Title: dapD – 2,3,4,5-tetrahydropyridine-2,6-dicarboxylate N-succinyltransferase in Proteus mirabilis

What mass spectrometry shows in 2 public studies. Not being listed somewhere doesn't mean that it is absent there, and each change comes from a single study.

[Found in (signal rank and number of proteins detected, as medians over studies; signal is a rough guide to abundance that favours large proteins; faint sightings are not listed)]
biofilm (Proteus mirabilis with Escherichia coli): rank 240 of 5300 (1 study)
biofilm (Proteus mirabilis with Escherichia coli with Enterococcus faecalis): rank 270 of 5700 (1 study)
biofilm (Proteus mirabilis with Enterococcus faecalis): rank 310 of 5000 (1 study)
cultured cells: rank 340 of 1700 (1 study)